Title: Labeo rohita ROHU_036792 – Complex I-49kD

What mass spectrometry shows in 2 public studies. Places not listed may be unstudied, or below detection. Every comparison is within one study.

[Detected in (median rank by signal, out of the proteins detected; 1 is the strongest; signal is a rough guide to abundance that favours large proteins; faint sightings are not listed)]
• kidney  no. 100 of 820 (1 study)
• kidney (Labeo rohita with Edwardsiella tarda)  no. 350 of 660 (1 study)
• intestine  no. 1200 of 2000 (1 study)